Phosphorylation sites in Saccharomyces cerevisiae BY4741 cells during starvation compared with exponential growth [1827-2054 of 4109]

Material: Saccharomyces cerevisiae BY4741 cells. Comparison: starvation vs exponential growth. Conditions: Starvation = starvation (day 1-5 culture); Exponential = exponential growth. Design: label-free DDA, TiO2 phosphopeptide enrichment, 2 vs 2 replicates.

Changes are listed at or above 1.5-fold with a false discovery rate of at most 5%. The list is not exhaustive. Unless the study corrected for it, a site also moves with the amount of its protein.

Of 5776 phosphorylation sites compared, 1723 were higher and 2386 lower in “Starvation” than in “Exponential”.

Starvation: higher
symbol,site,accession,name,fold,replicates_agreeing
NET1,S747,P47035,Nucleolar protein NET1,5.8x,2/2
DCP2,S747,P53550,m7GpppN-mRNA hydrolase,5.8x,2/2
MBF1,S28,O14467,Multiprotein-bridging factor 1,5.8x,2/2
BCY1,S83,P07278,cAMP-dependent protein kinase regulatory subunit,5.8x,2/2
ENT2,T468,Q05785,Epsin-2,5.8x,2/2
AKL1,T1012,P38080,Serine/threonine-protein kinase AKL1,5.8x,2/2
ETT1,S41,Q08421,Enhancer of translation termination 1,5.8x,2/2
FMP45,S290,Q07651,SUR7 family protein FMP45,5.8x,2/2
FAR11,T520,P53917,Factor arrest protein 11,5.8x,2/2
SHP1,S97,P34223,UBX domain-containing protein 1,5.8x,2/2
CRN1,S567,Q06440,Coronin-like protein,5.8x,2/2
AIM3,S750,P38266,Altered inheritance of mitochondria protein 3,5.8x,2/2
PRK1,T522,P40494,Actin-regulating kinase PRK1,5.8x,2/2
TMA17,S68,Q12513,Translation machinery-associated protein 17,5.7x,2/2
HAL5,S395,P38970,Serine/threonine-protein kinase HAL5,5.7x,2/2
NUM1,S2197,Q00402,Nuclear migration protein NUM1,5.7x,2/2
ATG21,S63,Q02887,Autophagy-related protein 21,5.7x,2/2
YGR250C,S501,P53316,Uncharacterized RNA-binding protein YGR250C,5.7x,2/2
SBP1,S233,P10080,Single-stranded nucleic acid-binding protein,5.7x,2/2
CUE5,S220,Q08412,Ubiquitin-binding protein CUE5,5.7x,2/2
AZF1,S227,P41696,Transcription factor AZF1,5.7x,2/2
YFR016C,S523,P43597,Uncharacterized protein YFR016C,5.7x,2/2
AIM21,S620,P40563,Altered inheritance of mitochondria protein 21,5.7x,2/2
NTH1,T58,P32356,Cytosolic neutral trehalase,5.7x,2/2
RPD3,S408,P32561,Histone deacetylase RPD3,5.7x,2/2
NAP1,S82,P25293,Nucleosome assembly protein,5.6x,2/2
YCK3,T379 and/or T380,P39962,Casein kinase I homolog 3,5.6x,2/2
TSA1,S107,P34760,Peroxiredoxin TSA1,5.6x,2/2
SEC3,S318,P33332,Exocyst complex component SEC3,5.6x,2/2
YBT1,S944,P32386,ATP-dependent bile acid permease,5.6x,2/2
SAM2,S103,P19358,S-adenosylmethionine synthase 2,5.6x,2/2
YDL199C,S64,Q12407,Putative metabolite transport protein YDL199C,5.6x,2/2
TY1B-PR3,T405,P0C2J1,Transposon Ty1-PR3 Gag-Pol polyprotein,5.6x,2/2
GRX2,S123,P17695,Glutaredoxin-2,5.6x,2/2
CBF5,T378,P33322,H/ACA ribonucleoprotein complex subunit CBF5,5.6x,2/2
IGO2,S115,Q9P305,mRNA stability protein IGO2,5.6x,2/2
YDL199C,T61,Q12407,Putative metabolite transport protein YDL199C,5.5x,2/2
TIF3,S300,P34167,Eukaryotic translation initiation factor 4B,5.5x,2/2
PIG2,S196,P40187,GSY2-interacting protein PIG2,5.5x,2/2
SIP5,T433,P40210,Protein SIP5,5.5x,2/2
HRK1,S133,Q08732,Serine/threonine-protein kinase HRK1,5.5x,2/2
UTP23,S215,Q12339,rRNA-processing protein UTP23,5.5x,2/2
NET1,S1085,P47035,Nucleolar protein NET1,5.5x,2/2
TRM10,T16,Q12400,tRNA (guanine(9)-N1)-methyltransferase,5.5x,2/2
CDC48,S12,P25694,Cell division control protein 48,5.5x,2/2
VNX1,S336,P42839,Low affinity vacuolar monovalent cation/H(+) antiporter,5.5x,2/2
BUL2,S21,Q03758,Ubiquitin ligase-binding protein BUL2,5.4x,2/2
SUM1,T817,P46676,Suppressor of mar1-1 protein,5.4x,2/2
AIM21,S185,P40563,Altered inheritance of mitochondria protein 21,5.4x,2/2
CDC25,S151,P04821,Cell division control protein 25,5.4x,2/2
TPI1,S215,P00942,Triosephosphate isomerase,5.4x,2/2
FAR8,S167,Q05040,Factor arrest protein 8,5.4x,2/2
TOP2,T1250,P06786,DNA topoisomerase 2,5.3x,2/2
NNK1,S636,P36003,Nitrogen network kinase 1,5.3x,2/2
SHP1,S108,P34223,UBX domain-containing protein 1,5.3x,2/2
TSL1,S49,P38427,Trehalose synthase complex regulatory subunit TSL1,5.3x,2/2
YMR102C,S712,Q03177,WD repeat-containing protein YMR102C,5.3x,2/2
YNG2,S183,P38806,Chromatin modification-related protein YNG2,5.3x,2/2
AMD1,S19,P15274,AMP deaminase,5.3x,2/2
AFT1,S32,P22149,Iron-regulated transcriptional activator AFT1,5.3x,2/2
CUE5,S227,Q08412,Ubiquitin-binding protein CUE5,5.3x,2/2
SRL2,S139,Q12020,Protein SRL2,5.3x,2/2
EXO84,S134,P38261,Exocyst complex component EXO84,5.3x,2/2
CDC55,S155,Q00362,Protein phosphatase PP2A regulatory subunit B,5.3x,2/2
SEA4,S123,P38164,SEH-associated protein 4,5.3x,2/2
MUK1,S475,Q02866,Protein MUK1,5.3x,2/2
DIG1,S50,Q03063,Down-regulator of invasive growth 1,5.3x,2/2
GGA1,T348,Q06336,ADP-ribosylation factor-binding protein GGA1,5.3x,2/2
MAF1,S178,P41910,Repressor of RNA polymerase III transcription MAF1,5.3x,2/2
BUD6,S689,P41697,Bud site selection protein 6,5.3x,2/2
ATG1,S508,P53104,Serine/threonine-protein kinase ATG1,5.2x,2/2
AKL1,S1017,P38080,Serine/threonine-protein kinase AKL1,5.2x,2/2
KIN1,T948,P13185,Serine/threonine protein kinase KIN1,5.2x,2/2
AIM21,S623,P40563,Altered inheritance of mitochondria protein 21,5.2x,2/2
PRS5,S183,Q12265,Ribose-phosphate pyrophosphokinase 5,5.2x,2/2
OSH2,S503,Q12451,Oxysterol-binding protein homolog 2,5.2x,2/2
NUP2,T392,P32499,Nucleoporin NUP2,5.2x,2/2
VID27,T71,P40157,Vacuolar import and degradation protein 27,5.2x,2/2
IMH1,S854,Q06704,Golgin IMH1,5.2x,2/2
PKH2,T74,Q12236,Serine/threonine-protein kinase PKH2,5.2x,2/2
YLR257W,S66,Q06146,Uncharacterized protein YLR257W,5.2x,2/2
GPT2,T692,P36148,Glycerol-3-phosphate O-acyltransferase 2,5.2x,2/2
RQT4,S457,P36119,RQC trigger complex subunit RQT4,5.1x,2/2
GLG1,S481,P36143,Glycogenin-1,5.1x,2/2
SUI3,S154,P09064,Eukaryotic translation initiation factor 2 subunit beta,5.1x,2/2
SGV1,S400,P23293,Serine/threonine-protein kinase BUR1,5.1x,2/2
PRK1,S402,P40494,Actin-regulating kinase PRK1,5.1x,2/2
SPT8,T87,P38915,SAGA complex subunit SPT8,5.1x,2/2
YPK2,T63,P18961,Serine/threonine-protein kinase YPK2/YKR2,5.1x,2/2
TCO89,T82,Q08921,Target of rapamycin complex 1 subunit TCO89,5.1x,2/2
TGL4,S836,P36165,Triacylglycerol lipase 4,5.1x,2/2
TDA1,T397,Q03533,Serine/threonine-protein kinase TDA1,5.1x,2/2
DCK1,S1889,Q06409,DOCK-like protein 1,5.1x,2/2
BDF1,S626,P35817,Bromodomain-containing factor 1,5.1x,2/2
ECM30,S1106,Q06673,Protein ECM30,5.1x,2/2
HAA1,S125,Q12753,Transcriptional activator HAA1,5.1x,2/2
HBT1,S1034,Q07653,Protein HBT1,5.1x,2/2
TAF5,S411,P38129,SAGA complex/transcription factor TFIID complex subunit TAF5,5.1x,2/2
PRS5,T127,Q12265,Ribose-phosphate pyrophosphokinase 5,5.1x,2/2
SNT1,S318,P25357,Probable DNA-binding protein SNT1,5.1x,2/2
EFR3,T754,Q03653,Protein EFR3,5.1x,2/2
GLN3,S251,P18494,Nitrogen regulatory protein GLN3,5x,2/2
NEO1,S88,P40527,Phospholipid-transporting ATPase NEO1,5x,2/2
RSC30,S135,P38781,Chromatin structure-remodeling complex protein RSC30,5x,2/2
TY1B-PR3,S373,P0C2J1,Transposon Ty1-PR3 Gag-Pol polyprotein,5x,2/2
MAM3,S522,Q12296,Protein MAM3,5x,2/2
ENT1,T395,Q12518,Epsin-1,5x,2/2
SBP1,T287,P10080,Single-stranded nucleic acid-binding protein,5x,2/2
SFI1,S24,Q12369,Protein SFI1,5x,2/2
YLR419W,T13,Q06698,Putative ATP-dependent RNA helicase YLR419W,5x,2/2
NNK1,S149,P36003,Nitrogen network kinase 1,5x,2/2
BSP1,S434,Q06604,F-actin capping regulator BSP1,5x,2/2
TDH3,S59,P00359,Glyceraldehyde-3-phosphate dehydrogenase 3,5x,2/2
DCP2,S729,P53550,m7GpppN-mRNA hydrolase,5x,2/2

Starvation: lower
gene,residue,protein_id,name,fold,replicates_agreeing
ZRG8,S17,P40021,Zinc-regulated protein 8,5.3x,2/2
LEU1,S488,P07264,3-isopropylmalate dehydratase,5.3x,2/2
ASK1,S155,P35734,DASH complex subunit ASK1,5.3x,2/2
CHO1,S42,P08456,CDP-diacylglycerol--serine O-phosphatidyltransferase,5.3x,2/2
UTP14,S35,Q04500,U3 small nucleolar RNA-associated protein 14,5.3x,2/2
ESC1,S883,Q03661,Silent chromatin protein ESC1,5.2x,2/2
SCH9,T570,P11792,Serine/threonine-protein kinase SCH9,5.2x,2/2
HOS4,S778,P40480,Protein HOS4,5.2x,2/2
PDR12,S56,Q02785,ATP-dependent permease PDR12,5.2x,2/2
TCO89,S546,Q08921,Target of rapamycin complex 1 subunit TCO89,5.2x,2/2
YAP1,S528,P19880,AP-1-like transcription factor YAP1,5.2x,2/2
UTP5,S629 and/or S638,Q04177,U3 small nucleolar RNA-associated protein 5,5.2x,2/2
NUP53,S297,Q03790,Nucleoporin NUP53,5.2x,2/2
PAR32,T253,Q12515,Protein PAR32,5.2x,2/2
TGL5,S645,Q12043,Triacylglycerol lipase 5,5.2x,2/2
STU2,S603,P46675,Protein STU2,5.2x,2/2
RTG3,S227,P38165,Retrograde regulation protein 3,5.2x,2/2
SBE22,S242,P38814,Protein SBE22,5.2x,2/2
RPA43,S265,P46669,DNA-directed RNA polymerase I subunit RPA43,5.2x,2/2
RGA2,S497,Q06407,Rho-type GTPase-activating protein 2,5.2x,2/2
DNF2,S1566,Q12675,Phospholipid-transporting ATPase DNF2,5.2x,2/2
ASK1,S200,P35734,DASH complex subunit ASK1,5.2x,2/2
SEC31,T1050,P38968,Protein transport protein SEC31,5.2x,2/2
BOI2,S519,P39969,BEM1-interacting protein 2,5.2x,2/2
NDC80,T54,P40460,Kinetochore protein NDC80,5.2x,2/2
PDR12,S52,Q02785,ATP-dependent permease PDR12,5.1x,2/2
SMI1,S394,P32566,Cell wall assembly regulator SMI1,5.1x,2/2
CAN1,S66,P04817,Arginine permease CAN1,5.1x,2/2
TY1B-NL1,S38,Q12112,Transposon Ty1-NL1 Gag-Pol polyprotein,5.1x,2/2
LAM5,S103,P43560,Membrane-anchored lipid-binding protein LAM5,5.1x,2/2
BNR1,S18,P40450,BNI1-related protein 1,5.1x,2/2
WHI5,S161,Q12416,G1-specific transcriptional repressor WHI5,5.1x,2/2
BEM1,S461,P29366,Bud emergence protein 1,5.1x,2/2
SYG1,S179,P40528,Protein SYG1,5.1x,2/2
ECM3,S303,Q99252,Protein ECM3,5.1x,2/2
VAC14,S867,Q06708,Vacuole morphology and inheritance protein 14,5.1x,2/2
ALR1,S233,Q08269,Magnesium transporter ALR1,5.1x,2/2
SKG6,T169,P32900,Protein SKG6,5.1x,2/2
FBA1,S313,P14540,Fructose-bisphosphate aldolase,5.1x,2/2
MED4,T237,Q12343,Mediator of RNA polymerase II transcription subunit 4,5.1x,2/2
KSP1,S827,P38691,Serine/threonine-protein kinase KSP1,5.1x,2/2
NUP159,S1041,P40477,Nucleoporin NUP159,5.1x,2/2
NET1,T1042,P47035,Nucleolar protein NET1,5.1x,2/2
BOI1,S655,P38041,BEM1-interacting protein 1,5.1x,2/2
MOB2,S59,P43563,CBK1 kinase activator protein MOB2,5.1x,2/2
MCM7,S838,P38132,DNA replication licensing factor MCM7,5.1x,2/2
YJR098C,S176,P47139,Uncharacterized protein YJR098C,5.1x,2/2
BOI1,T670,P38041,BEM1-interacting protein 1,5.1x,2/2
BUD14,S212,P27637,Bud site selection protein 14,5.1x,2/2
SPT5,S1032,P27692,Transcription elongation factor SPT5,5.1x,2/2
ATG13,S348,Q06628,Autophagy-related protein 13,5.1x,2/2
FHL1,S44,P39521,Pre-rRNA-processing protein FHL1,5x,2/2
BBC1,S634,P47068,Myosin tail region-interacting protein MTI1,5x,2/2
CDC1,S9,P40986,Cell division control protein 1,5x,2/2
SUM1,S20,P46676,Suppressor of mar1-1 protein,5x,2/2
YLR257W,S252,Q06146,Uncharacterized protein YLR257W,5x,2/2
YSP2,S411,Q06681,Membrane-anchored lipid-binding protein YSP2,5x,2/2
TRS85,S117,P46944,Trafficking protein particle complex III-specific subunit 85,5x,2/2
CDC3,S509,P32457,Cell division control protein 3,5x,2/2
FLC3,T642,P53121,Putative flavin carrier protein 3,5x,2/2
GGA1,S375,Q06336,ADP-ribosylation factor-binding protein GGA1,5x,2/2
MEH1,S120,Q02205,Protein MEH1,5x,2/2
SSD1,S1139,P24276,Protein SSD1,5x,2/2
CHZ1,S68,P40019,Histone H2A.Z-specific chaperone CHZ1,5x,2/2
NUP159,S1042,P40477,Nucleoporin NUP159,5x,2/2
LSB3,S397,P43603,LAS seventeen-binding protein 3,5x,2/2
TDA3,S186,P38758,Putative oxidoreductase TDA3,5x,2/2
GCD6,S478,P32501,Translation initiation factor eIF2B subunit epsilon,5x,2/2
SIP5,T183,P40210,Protein SIP5,5x,2/2
BNI4,S786,P53858,Protein BNI4,5x,2/2
PTP3,S305,P40048,Tyrosine-protein phosphatase 3,5x,2/2
IBD2,S106,P53892,Protein IBD2,5x,2/2
SST2,S587,P11972,Protein SST2,5x,2/2
MSC3,S660,Q05812,Meiotic sister-chromatid recombination protein 3,5x,2/2
SUB2,S13,Q07478,ATP-dependent RNA helicase SUB2,4.9x,2/2
SPC29,S59,P33419,Spindle pole component 29,4.9x,2/2
VHC1,S918,P38329,Vacuolar cation-chloride cotransporter 1,4.9x,2/2
DIG1,S279,Q03063,Down-regulator of invasive growth 1,4.9x,2/2
NOT3,S565 and/or S569,P06102,General negative regulator of transcription subunit 3,4.9x,2/2
PAR32,S250,Q12515,Protein PAR32,4.9x,2/2
TIP41,S79,Q12199,Type 2A phosphatase activator TIP41,4.9x,2/2
AKL1,S10,P38080,Serine/threonine-protein kinase AKL1,4.9x,2/2
ENT4,S182,Q07872,Epsin-4,4.9x,2/2
SEC16,S1515,P48415,COPII coat assembly protein SEC16,4.9x,2/2
NHA1,S568,Q99271,Na(+)/H(+) antiporter,4.9x,2/2
LSB3,T393,P43603,LAS seventeen-binding protein 3,4.8x,2/2
STE20,T528,Q03497,Serine/threonine-protein kinase STE20,4.8x,2/2
BEM1,S458,P29366,Bud emergence protein 1,4.8x,2/2
HAA1,S487,Q12753,Transcriptional activator HAA1,4.8x,2/2
BUD3,S1589,P25558,Bud site selection protein 3,4.8x,2/2
PCL7,S4 and/or S5,P40186,PHO85 cyclin-7,4.8x,2/2
SHS1,S359,Q07657,Seventh homolog of septin 1,4.8x,2/2
RPS9B,S162,P05755,Small ribosomal subunit protein uS4B,4.8x,2/2
CHS3,S537,P29465,Chitin synthase 3,4.8x,2/2
KEL1,T626,P38853,Kelch repeat-containing protein 1,4.8x,2/2
DAL81,T867,P21657,Transcriptional activator protein DAL81,4.8x,2/2
SSN2,S370,P38931,Mediator of RNA polymerase II transcription subunit 13,4.8x,2/2
IFH1,S208,P39520,Protein IFH1,4.8x,2/2
KIN2,S643,P13186,Serine/threonine-protein kinase KIN2,4.8x,2/2
NHA1,S492,Q99271,Na(+)/H(+) antiporter,4.8x,2/2
DJP1,S168,P40564,DnaJ-like protein 1,4.8x,2/2
PIB2,S113,P53191,Glutamine sensor PIB2,4.8x,2/2
GCD6,S481,P32501,Translation initiation factor eIF2B subunit epsilon,4.8x,2/2
BOI2,S24,P39969,BEM1-interacting protein 2,4.7x,2/2
PMT2,S39,P31382,Dolichyl-phosphate-mannose--protein mannosyltransferase 2,4.7x,2/2
DAL81,S863,P21657,Transcriptional activator protein DAL81,4.7x,2/2
PAR32,T136,Q12515,Protein PAR32,4.7x,2/2
LCB4,S120,Q12246,Sphingoid long chain base kinase 4,4.7x,2/2
ABP140,S326,Q08641,tRNA(Thr) (cytosine(32)-N(3))-methyltransferase,4.7x,2/2
MKS1,S264,P34072,Negative regulator of RAS-cAMP pathway,4.7x,2/2
BNI4,S746,P53858,Protein BNI4,4.7x,2/2
BCK1,S344,Q01389,Serine/threonine-protein kinase BCK1/SLK1/SSP31,4.7x,2/2
ENP2,S529,P48234,Ribosome biogenesis protein ENP2,4.7x,2/2
NVJ2,S592,Q06833,Nucleus-vacuole junction protein 2,4.7x,2/2